Os06g0113150 protein (Os06g0113150), Oryza sativa [A0A0P0WRG1]

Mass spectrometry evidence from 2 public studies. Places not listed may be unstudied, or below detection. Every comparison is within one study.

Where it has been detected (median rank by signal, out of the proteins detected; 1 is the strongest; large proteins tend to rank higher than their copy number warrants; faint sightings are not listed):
• shoot; #1900 of 4300 (1 study)
• shoot (Oryza sativa with Rhizoctonia solani); #2000 of 4300 (1 study)
• leaf; #4000 of 6200 (1 study)

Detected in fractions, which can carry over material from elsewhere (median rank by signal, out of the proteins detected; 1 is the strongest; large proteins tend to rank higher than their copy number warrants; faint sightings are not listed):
• shoot, extracellular vesicles (Oryza sativa with Rhizoctonia solani); #440 of 3300 (1 study)
• shoot, extracellular vesicles; #550 of 3900 (1 study)